Arxes1 (Adipocyte-related X-chromosome expressed sequence 1) in Mus musculus

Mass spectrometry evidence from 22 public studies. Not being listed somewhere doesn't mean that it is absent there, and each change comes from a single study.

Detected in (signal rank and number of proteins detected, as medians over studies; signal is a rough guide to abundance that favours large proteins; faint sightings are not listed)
• ovary; #2100 of 7900 (1 study)
• gonadal white adipocytes; #2100 of 7600 (1 study)
• sperm; #1600 of 4200 (1 study)
• brainstem; #1700 of 3300 (1 study)
• cerebellum; #2300 of 5200 (2 studies, 2000 to 2600)
• retina; #1500 of 2300 (3 studies, 910 to 2200)
• testis; #3100 of 8400 (1 study)
• spinal cord; #2600 of 5300 (2 studies, 1700 to 3400)
• embryonic fibroblasts; #3900 of 9000 (1 study)
• fibroblasts; #3900 of 7900 (1 study)
• brain; #3800 of 7200 (2 studies, 2400 to 5300)
• lung; #4000 of 7400 (2 studies, 2600 to 5400)
• anterior presomitic mesoderm; #4100 of 7500 (1 study)
• posterior presomitic mesoderm; #4200 of 7400 (1 study)
• somites; #4300 of 7500 (1 study)
• liver; #5200 of 8200 (2 studies, 3800 to 6600)
• striatum; #5300 of 7800 (1 study)
• kidney; #6700 of 11000 (1 study)
• glomeruli; #6800 of 9700 (1 study)

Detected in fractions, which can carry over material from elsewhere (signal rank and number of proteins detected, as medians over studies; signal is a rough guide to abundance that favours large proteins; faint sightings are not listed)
• brain, extracellular vesicles; #940 of 3700 (1 study)

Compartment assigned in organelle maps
• endoplasmic reticulum and golgi apparatus; E14TG2a cells

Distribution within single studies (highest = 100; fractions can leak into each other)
• brain 100, liver 25, kidney 24

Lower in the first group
• medium conditioned for 24 h by gonadal white adipose tissue adipocytes from high-fat-diet-fed mice | medium from Atg7 knockout adipocytes vs medium from wild type adipocytes, both on high-fat diet | 1.9× (n=4)

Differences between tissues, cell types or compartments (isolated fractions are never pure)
• Mus musculus | kidney vs brain | 4.2× lower (n=2)
• Mus musculus | liver vs brain | 4.1× lower (n=2)